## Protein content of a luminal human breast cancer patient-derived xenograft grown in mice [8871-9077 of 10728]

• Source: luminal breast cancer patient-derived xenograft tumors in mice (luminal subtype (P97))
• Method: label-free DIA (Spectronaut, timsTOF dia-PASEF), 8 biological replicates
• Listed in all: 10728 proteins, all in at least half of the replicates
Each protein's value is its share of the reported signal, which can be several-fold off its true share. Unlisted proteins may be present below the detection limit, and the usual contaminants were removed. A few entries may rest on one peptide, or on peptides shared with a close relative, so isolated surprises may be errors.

rank,symbol,matched species,abundance (ppm),seen in
8871,AMOTL2,Homo sapiens,2.5,8/8
8872,Zc3h8,Mus musculus,2.5,8/8
8873,Rpl3,Mus musculus,2.5,8/8
8874,ZNF451,Homo sapiens,2.5,8/8
8875,Baz1b,Mus musculus,2.5,8/8
8876,Nubp1,Mus musculus,2.5,8/8
8877,HYCC2,Homo sapiens,2.5,8/8
8878,GYG2,Homo sapiens,2.5,8/8
8879,E2F4,Homo sapiens,2.5,7/8
8880,Snap23,Mus musculus,2.5,8/8
8881,Wdr91,Mus musculus,2.5,8/8
8882,NEO1,Homo sapiens,2.5,8/8
8883,PROSER2,Homo sapiens,2.5,8/8
8884,Ehhadh,Mus musculus,2.5,8/8
8885,Bpifa2,Mus musculus,2.5,8/8
8886,Fam91a1,Mus musculus,2.5,8/8
8887,COL6A1,Homo sapiens,2.5,8/8
8888,ADAM32,Homo sapiens,2.5,7/8
8889,ZNF217,Homo sapiens,2.5,8/8
8890,Mrgbp,Mus musculus,2.5,8/8
8891,Fmnl3,Mus musculus,2.5,8/8
8892,Poglut1,Mus musculus,2.5,8/8
8893,CRYBG2,Homo sapiens,2.5,8/8
8894,CTDNEP1,Homo sapiens,2.5,7/8
8895,Dnajc7,Mus musculus,2.5,8/8
8896,HAUS1,Homo sapiens,2.5,8/8
8897,DST,Homo sapiens,2.5,8/8
8898,CHMP6,Homo sapiens,2.5,8/8
8899,Arl2,Mus musculus,2.5,8/8
8900,ENGASE,Homo sapiens,2.5,8/8
8901,RMI1,Homo sapiens,2.4,8/8
8902,ZCCHC17,Homo sapiens,2.4,8/8
8903,Dock5,Mus musculus,2.4,8/8
8904,Tktl2,Mus musculus,2.4,7/8
8905,Zc2hc1a,Mus musculus,2.4,8/8
8906,Arhgef17,Mus musculus,2.4,8/8
8907,Stam,Mus musculus,2.4,7/8
8908,PCDHGB5,Homo sapiens,2.4,8/8
8909,Arhgap29,Mus musculus,2.4,8/8
8910,Exoc3,Mus musculus,2.4,8/8
8911,Ctu2,Mus musculus,2.4,8/8
8912,Snx18,Mus musculus,2.4,8/8
8913,Rexo2,Mus musculus,2.4,8/8
8914,CCNB2,Homo sapiens,2.4,8/8
8915,Lyar,Mus musculus,2.4,8/8
8916,ADGRG6,Homo sapiens,2.4,8/8
8917,Itgax,Mus musculus,2.4,8/8
8918,ITFG2,Homo sapiens,2.4,8/8
8919,SP4,Homo sapiens,2.4,8/8
8920,Mcm2,Mus musculus,2.4,8/8
8921,GIGYF1,Homo sapiens,2.4,8/8
8922,Ndufb9,Mus musculus,2.4,8/8
8923,MGRN1,Homo sapiens,2.4,8/8
8924,Nfatc2,Mus musculus,2.4,8/8
8925,FNBP1,Homo sapiens,2.4,7/8
8926,Grcc10,Mus musculus,2.4,8/8
8927,Rab27b,Mus musculus,2.4,8/8
8928,ZNF195,Homo sapiens,2.4,8/8
8929,Dennd1a,Mus musculus,2.4,8/8
8930,ZNF146,Homo sapiens,2.4,8/8
8931,Tsn,Mus musculus,2.4,8/8
8932,ZNF532,Homo sapiens,2.4,8/8
8933,CCDC59,Homo sapiens,2.4,8/8
8934,Tmem165,Mus musculus,2.4,8/8
8935,ALMS1,Homo sapiens,2.4,8/8
8936,ZNF740,Homo sapiens,2.4,8/8
8937,Myo1f,Mus musculus,2.4,8/8
8938,Thtpa,Mus musculus,2.4,8/8
8939,Ttc39b,Mus musculus,2.4,8/8
8940,Stat5a,Mus musculus,2.4,8/8
8941,Tacc2,Mus musculus,2.4,7/8
8942,Fip1l1,Mus musculus,2.4,8/8
8943,Hsdl2,Mus musculus,2.4,8/8
8944,Dpf2,Mus musculus,2.4,8/8
8945,Ate1,Mus musculus,2.4,8/8
8946,CEP250,Homo sapiens,2.4,8/8
8947,Nup155,Mus musculus,2.4,8/8
8948,Arhgef10,Mus musculus,2.4,8/8
8949,NAA80,Homo sapiens,2.4,8/8
8950,Larp7,Mus musculus,2.4,8/8
8951,SS18L2,Homo sapiens,2.4,8/8
8952,Nit1,Mus musculus,2.4,8/8
8953,PLEKHA2,Homo sapiens,2.4,8/8
8954,OXLD1,Homo sapiens,2.4,8/8
8955,CFAP410,Homo sapiens,2.4,8/8
8956,Atp6v0d2,Mus musculus,2.3,8/8
8957,Mrps23,Mus musculus,2.3,8/8
8958,RBM23,Homo sapiens,2.3,8/8
8959,Map2k4,Mus musculus,2.3,8/8
8960,EXOG,Homo sapiens,2.3,8/8
8961,ZDHHC5,Homo sapiens,2.3,8/8
8962,Ascc1,Mus musculus,2.3,8/8
8963,Ino80c,Mus musculus,2.3,8/8
8964,MYO10,Homo sapiens,2.3,8/8
8965,BAP1,Homo sapiens,2.3,8/8
8966,DMTN,Homo sapiens,2.3,7/8
8967,ELK1,Homo sapiens,2.3,8/8
8968,Scyl2,Mus musculus,2.3,6/8
8969,Calcoco1,Mus musculus,2.3,7/8
8970,Uqcr10,Mus musculus,2.3,8/8
8971,Shoc2,Mus musculus,2.3,8/8
8972,CDC25C,Homo sapiens,2.3,8/8
8973,Mtmr2,Mus musculus,2.3,8/8
8974,ADGRL2,Homo sapiens,2.3,6/8
8975,Sec23ip,Mus musculus,2.3,8/8
8976,DHRS2,Homo sapiens,2.3,8/8
8977,Gripap1,Mus musculus,2.3,8/8
8978,Glyr1,Mus musculus,2.3,7/8
8979,Casp7,Mus musculus,2.3,8/8
8980,Cox17,Mus musculus,2.3,8/8
8981,APOL3,Homo sapiens,2.3,8/8
8982,Tbc1d5,Mus musculus,2.3,8/8
8983,Klf13,Mus musculus,2.3,8/8
8984,ZBTB24,Homo sapiens,2.3,7/8
8985,Adh7,Mus musculus,2.3,8/8
8986,MPND,Homo sapiens,2.3,8/8
8987,WRN,Homo sapiens,2.3,8/8
8988,Tap2,Mus musculus,2.3,8/8
8989,Cactin,Mus musculus,2.3,8/8
8990,TRIM72,Homo sapiens,2.3,8/8
8991,SLC25A18,Homo sapiens,2.3,8/8
8992,PEX11B,Homo sapiens,2.3,8/8
8993,LIMK2,Homo sapiens,2.3,8/8
8994,RAB28,Homo sapiens,2.3,8/8
8995,PMS1,Homo sapiens,2.3,8/8
8996,VPS54,Homo sapiens,2.3,8/8
8997,Klc1,Mus musculus,2.3,8/8
8998,CLCA2,Homo sapiens,2.3,6/8
8999,ZNF121,Homo sapiens,2.3,8/8
9000,MKRN1,Homo sapiens,2.3,8/8
9001,HTRA1,Homo sapiens,2.3,8/8
9002,Larp4b,Mus musculus,2.3,8/8
9003,Fam98a,Mus musculus,2.3,8/8
9004,ZNF623,Homo sapiens,2.3,8/8
9005,Usp10,Mus musculus,2.3,8/8
9006,Daglb,Mus musculus,2.3,8/8
9007,Dnajc1,Mus musculus,2.3,7/8
9008,Phf11,Mus musculus,2.3,8/8
9009,COX7C,Homo sapiens,2.3,8/8
9010,SENP6,Homo sapiens,2.3,8/8
9011,INO80E,Homo sapiens,2.3,8/8
9012,Gla,Mus musculus,2.3,8/8
9013,Ldb3,Mus musculus,2.3,8/8
9014,Lmf2,Mus musculus,2.3,8/8
9015,Atp6ap2,Mus musculus,2.3,8/8
9016,Bysl,Mus musculus,2.3,6/8
9017,ADHFE1,Homo sapiens,2.3,8/8
9018,ACD,Homo sapiens,2.3,8/8
9019,TRAF3IP2,Homo sapiens,2.3,7/8
9020,MSRA,Homo sapiens,2.3,8/8
9021,NADSYN1,Homo sapiens,2.3,8/8
9022,SPDL1,Homo sapiens,2.2,8/8
9023,AGTPBP1,Homo sapiens,2.2,8/8
9024,VCPKMT,Homo sapiens,2.2,8/8
9025,Tcn2,Mus musculus,2.2,7/8
9026,Itgb4,Mus musculus,2.2,7/8
9027,ELOB,Homo sapiens,2.2,8/8
9028,Mgst3,Mus musculus,2.2,8/8
9029,KANSL1,Homo sapiens,2.2,8/8
9030,USP42,Homo sapiens,2.2,8/8
9031,ACP3,Homo sapiens,2.2,8/8
9032,EPG5,Homo sapiens,2.2,8/8
9033,Acp2,Mus musculus,2.2,8/8
9034,Pes1,Mus musculus,2.2,8/8
9035,Mfsd10,Mus musculus,2.2,8/8
9036,CCDC90B,Homo sapiens,2.2,7/8
9037,MTERF2,Homo sapiens,2.2,8/8
9038,Ndufb6,Mus musculus,2.2,8/8
9039,CLSTN2,Homo sapiens,2.2,8/8
9040,P2RX4,Homo sapiens,2.2,8/8
9041,IQCE,Homo sapiens,2.2,8/8
9042,NFATC2,Homo sapiens,2.2,8/8
9043,Get4,Mus musculus,2.2,8/8
9044,Nck1,Mus musculus,2.2,8/8
9045,KMT2B,Homo sapiens,2.2,8/8
9046,CALCOCO1,Homo sapiens,2.2,8/8
9047,Ano10,Mus musculus,2.2,8/8
9048,ACYP2,Homo sapiens,2.2,8/8
9049,Cyp20a1,Mus musculus,2.2,8/8
9050,Wasl,Mus musculus,2.2,8/8
9051,ZNF512,Homo sapiens,2.2,8/8
9052,Ero1b,Mus musculus,2.2,8/8
9053,METTL25,Homo sapiens,2.2,8/8
9054,RASSF5,Homo sapiens,2.2,8/8
9055,Rad50,Mus musculus,2.2,8/8
9056,MAF1,Homo sapiens,2.2,8/8
9057,Rae1,Mus musculus,2.2,8/8
9058,VCAM1,Homo sapiens,2.2,8/8
9059,Tbc1d10b,Mus musculus,2.2,8/8
9060,Ndufs5,Mus musculus,2.2,7/8
9061,Get3,Mus musculus,2.2,8/8
9062,Uqcrq,Mus musculus,2.2,8/8
9063,ABCC10,Homo sapiens,2.2,8/8
9064,MBIP,Homo sapiens,2.2,8/8
9065,FBXL4,Homo sapiens,2.2,8/8
9066,FANCA,Homo sapiens,2.2,8/8
9067,DCLK2,Homo sapiens,2.2,8/8
9068,Pcyox1l,Mus musculus,2.2,8/8
9069,Nsun2,Mus musculus,2.2,7/8
9070,PDLIM2,Homo sapiens,2.2,8/8
9071,Ovca2,Mus musculus,2.2,8/8
9072,Tgfb1,Mus musculus,2.2,8/8
9073,LATS1,Homo sapiens,2.2,8/8
9074,Vps50,Mus musculus,2.2,7/8
9075,SLC25A36,Homo sapiens,2.2,8/8
9076,Mapk13,Mus musculus,2.2,6/8
9077,SLC29A1,Homo sapiens,2.2,8/8